**Trim36 (Tripartite motif-containing 36), Rattus norvegicus [A0A0G2JW11]**

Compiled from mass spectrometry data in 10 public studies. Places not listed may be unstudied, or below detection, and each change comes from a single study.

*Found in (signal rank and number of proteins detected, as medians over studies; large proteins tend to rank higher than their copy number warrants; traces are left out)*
spermatocytes  rank 200 of 4300 (1 study)
spermatids  rank 220 of 4200 (1 study)
testis  rank 1000 of 4400 (2 studies, 840 to 1200)
spinal cord  rank 2200 of 6700 (2 studies, 1300 to 3100)
Sertoli cells  rank 2200 of 4400 (1 study)
trigeminal ganglion  rank 2500 of 4800 (1 study)
PC12 cells  rank 2700 of 3900 (1 study)
NR8383 cells  rank 3900 of 6000 (1 study)
neurointermediate lobe of pituitary  rank 4600 of 7800 (1 study)
frontal cortex  rank 4400 of 6700 (1 study)

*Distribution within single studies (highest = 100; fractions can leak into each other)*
testis 100